# Platelet glycoprotein Ib beta chain (Gp1bb) in Mus musculus

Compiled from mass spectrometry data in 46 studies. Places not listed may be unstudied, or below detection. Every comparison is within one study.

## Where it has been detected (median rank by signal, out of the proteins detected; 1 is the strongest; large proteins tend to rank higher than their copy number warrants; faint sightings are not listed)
  splenic red pulp macrophages | no. 1100 of 6400 (1 study)
  bone marrow inflammatory monocytes | no. 1300 of 6700 (1 study)
  spleen | no. 1400 of 7800 (8 studies, middle half 1200 to 1900)
  bone marrow | no. 1300 of 6200 (3 studies, 1200 to 1300)
  blood plasma | no. 610 of 960 (1 study)
  blood myeloid cells | no. 1500 of 6000 (1 study)
  femur | no. 1800 of 6200 (1 study)
  forearm bone | no. 2000 of 6400 (1 study)
  blood basophils | no. 1700 of 3700 (1 study)
  pelvis | no. 2300 of 6100 (1 study)
  right atrium | no. 2200 of 5500 (2 studies, 1900 to 2500)
  lung | no. 2500 of 6100 (10 studies, middle half 2000 to 3400)
  lineage-negative bone marrow cells | no. 2100 of 4000 (1 study)
  thoracic aorta | no. 3000 of 7900 (1 study)
  heart | no. 2300 of 4200 (4 studies, 1100 to 3800)
  bone marrow neutrophils | no. 2200 of 3400 (1 study)
  calvaria | no. 2700 of 4600 (1 study)
  CD4+ T cells | no. 3600 of 7100 (3 studies, 410 to 4800)
  preosteoclasts | no. 3600 of 5600 (1 study)
  left atrium | no. 3800 of 5500 (1 study)
  liver | no. 4900 of 7300 (5 studies, 1600 to 6200)
  brown adipose tissue | no. 5300 of 7900 (1 study)

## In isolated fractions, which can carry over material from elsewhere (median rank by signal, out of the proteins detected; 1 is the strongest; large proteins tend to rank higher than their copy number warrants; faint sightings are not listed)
  blood serum, extracellular vesicles (Mus musculus with Leishmania infantum) | no. 48 of 280 (1 study)
  blood plasma, extracellular vesicles | no. 190 of 1200 (2 studies, 130 to 250)
  lung, nuclear extract | no. 660 of 7400 (1 study)
  heart, mitochondria | no. 490 of 2000 (1 study)

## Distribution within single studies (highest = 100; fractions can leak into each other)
  lung 100
  spleen 100, bone marrow 93, lung 42

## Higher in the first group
  spleen of C57BL/6J mice | 4 weeks vs 1 week of age | 1.7-fold (n=10)

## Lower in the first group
  heart tissue of mice | heterozygous Chchd10 mutant knock-in vs wild type | 1.4-fold (n=4)
  Lin-negative leukemia stem cells sorted from spleens of leukemic mice | Slc6a6 (TauT) knockout vs wild type | 3.8-fold (n=5)
  livers of adult female mice after 24 h fasting | hepatocyte Tsc1 knockout vs wild type | 1.5-fold (n=4)
  livers of adult female mice after 24 h fasting | hepatocyte Tsc1 knockout with RagA GTP vs wild type | 2.2-fold (n=4)
  lung of adult C57BL/6J mice | bleomycin (21 days) vs PBS, in wild type | 1.3-fold (n=3)

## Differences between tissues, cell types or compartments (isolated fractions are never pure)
  Mus musculus nuclear extract | lung vs liver, ZT7 | 29-fold higher (n=3)
  Mus musculus nuclear extract | lung vs liver, ZT10 | 84-fold higher (n=3)